Toxoplasma gondii GC (Guanylate cyclase) [S7VVK4]

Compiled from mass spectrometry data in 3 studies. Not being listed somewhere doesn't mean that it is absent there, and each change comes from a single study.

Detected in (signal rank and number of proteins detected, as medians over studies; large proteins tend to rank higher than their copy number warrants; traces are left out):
• tachyzoites: rank 760 of 4400 (1 study)
• cultured cells: rank 1800 of 2600 (1 study)

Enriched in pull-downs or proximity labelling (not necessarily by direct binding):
• CGAF1-mAID-3HA pull-down vs untagged parental control pull-down [anti-HA pull-downs from Toxoplasma gondii RH TIR1-3FLAG tachyzoites grown in human fibroblasts]: 92x (n=2)